## NETO2 (Neuropilin and tolloid-like protein 2), Homo sapiens [Q8NC67]

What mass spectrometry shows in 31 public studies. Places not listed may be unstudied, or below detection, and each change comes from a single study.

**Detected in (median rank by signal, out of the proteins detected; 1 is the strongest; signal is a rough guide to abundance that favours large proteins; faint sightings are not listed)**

* NB1 cells	no. 3600 of 6700 (1 study)
* BT-549 cells	no. 3900 of 7500 (1 study)
* prefrontal cortex	no. 4600 of 8500 (1 study)
* COR-L24 cells	no. 4900 of 8500 (1 study)
* HEK293 cells	no. 5100 of 8800 (2 studies, 4300 to 5800)
* SU.86.86 cells	no. 5500 of 7900 (1 study)
* Flp-In T-REx 293 cells	no. 5700 of 8300 (1 study)

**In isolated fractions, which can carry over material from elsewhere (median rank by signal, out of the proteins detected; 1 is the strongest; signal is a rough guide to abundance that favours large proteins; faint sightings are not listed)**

* HEK293T cells, extracellular vesicles	no. 700 of 2500 (1 study)
* HEK293T cells, lysosomes	no. 750 of 2600 (1 study)

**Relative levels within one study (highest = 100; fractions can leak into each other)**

* prostate cancer cell lines 100, soft tissue cancer cell lines 87, autonomic ganglia cancer cell lines 39, thyroid cancer cells 32
* BT-549 cells 100, HCC1937 cells 47, HCC1187 cells 44, HCC70 cells 33, down to SK-BR-3 cells 20
* BT-549 cells 100, MDA-MB-468 cells 52, MDA-MB-453 cells 43, HCC2157 cells 41, down to MDA-MB-231 cells 24
* PF-382 cells 100, RPMI-8402 cells 75, COG-LL-317 cells 68, KARPAS-45 cells 67, down to COG-LL-394h cells 3

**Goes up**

* 10-week cortical organoids differentiated from human induced pluripotent stem cells vs human induced pluripotent stem cells (UCLiOO017-A-1 line); cortical organoids (IDMA medium) vs undifferentiated iPSCs: quantified only in IDMA organoid (n=3)
* 10-week cortical organoids differentiated from human induced pluripotent stem cells vs human induced pluripotent stem cells (UCLiOO017-A-1 line); cortical organoids (BrainPhys medium) vs undifferentiated iPSCs: quantified only in BrainPhys organoid (n=3)
* human HMC3 microglial cells; narciclasine (24 h) vs DMSO: 1.9-fold (n=3)
* human KOLF2.1J iPSCs differentiated into neurons in culture; day 3 of neuronal differentiation vs undifferentiated iPSCs: 3-fold (n=5)
* human KOLF2.1J iPSCs differentiated into neurons in culture; day 7 of neuronal differentiation vs undifferentiated iPSCs: 5.7-fold (n=5)
* human KOLF2.1J iPSCs differentiated into neurons in culture; day 10 of neuronal differentiation vs undifferentiated iPSCs: 4.2-fold (n=5)
* human KOLF2.1J iPSCs differentiated into neurons in culture; day 14 of neuronal differentiation vs undifferentiated iPSCs: 5.2-fold (n=5); this study has 2 more such comparisons
* lysosomes isolated by Lyso-IP from human K562 CRISPRi cells (total lysosomal extract); ATP6V1E1 knockdown vs non-targeting control: 3.3-fold (n=3)
* human PaTu-8902 pancreatic cancer cells; 500 nM brequinar (24 h) vs DMSO: 1.4-fold (n=3)
* human PaTu-8902 pancreatic cancer cells; 5 uM brequinar (24 h) vs DMSO: 1.4-fold (n=3)
* human PaTu-8988T pancreatic cancer cells; 5 uM brequinar (24 h) vs DMSO: 1.5-fold (n=3)
* human induced pluripotent stem cell-derived retinal pigment epithelium monolayers; 12 h after enzymatic dissociation vs undissociated monolayer: 1.6-fold (n=3)

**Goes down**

* human A431 epidermoid carcinoma cells; gefitinib (24 h) vs untreated, both with control siRNA: 1.5-fold (n=3)
* human A431 epidermoid carcinoma cells; gefitinib (48 h) vs untreated, both with control siRNA: 2.3-fold (n=3)
* human Calu-3 cells; SARS-CoV-2 infection (24 h) vs mock: 1.4-fold (n=3)
* human HEK293 cells; COX6B1 knockout vs wild type: quantified only in Wild type (n=3)
* human HEK293 wild-type cells; hypoxia (1% O2, 1 week) vs normoxia (21% O2): quantified only in Normoxia (n=3)
* human HEK cells with inducible His-tagged SPG7; doxycycline-induced SPG7 E409Q vs uninduced (DMSO): 3.9-fold (n=5)
* human Huh7 hepatoma cells; 10 mM FAC vs untreated: 1.5-fold (n=4)
* human Huh7 hepatoma cells; 10 mM FAC with copper vs untreated: 1.8-fold (n=4)
* human IMR90 lung fibroblasts; replicative senescence vs proliferative, both treated with 8 uM Bortezomib for 4 h: quantified only in Prolif. + Bortezomib (n=4)
* induced hepatocytes differentiated from human iPSCs in culture vs human induced pluripotent stem cells; induced hepatocytes vs iPSCs, both control: quantified only in iPSC control (n=5)
* small extracellular vesicles from the supernatant of human iPSC-derived astrocytes; JC polyomavirus infection (day 28) vs mock infection: 3.1-fold (n=4)
* human JMSU1 bladder cancer cells; erdafitinib-resistant vs parental: 2-fold (n=3)
* human NCI-H1944 lung adenocarcinoma cells; IFN-γ (24 h) vs no IFN-γ, both with PTP4A1 siRNA: 1.7-fold (n=3)
* human NCI-H1944 lung adenocarcinoma cells; IFN-γ (48 h) vs no IFN-γ, both with PTP4A1 siRNA: 1.9-fold (n=3)
* human PaTu-8902 pancreatic cancer cells; 5 uM brequinar (7 days) vs DMSO: 1.5-fold (n=3)

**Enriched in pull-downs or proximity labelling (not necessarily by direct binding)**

* BirA*-FLAG bait BioID streptavidin pull-downs from human Flp-In T-REx 293 cells; Kir2.1 Δ314-315 mutant BioID vs transmembrane control BioID: quantified only in Kir2.1 mutant (n=3)
* streptavidin pull-downs of miniTurbo proximity labelling in human Flp-In T-REx 293 cells; LYN-miniTurbo pull-down vs GFP-miniTurbo, both DMSO: 8.9-fold (n=3)
* streptavidin pull-downs from ER membrane fractions of human HEK293T cells treated with oleic acid; TurboID-TMEM120A vs TurboID-NES: 9.3-fold (n=3)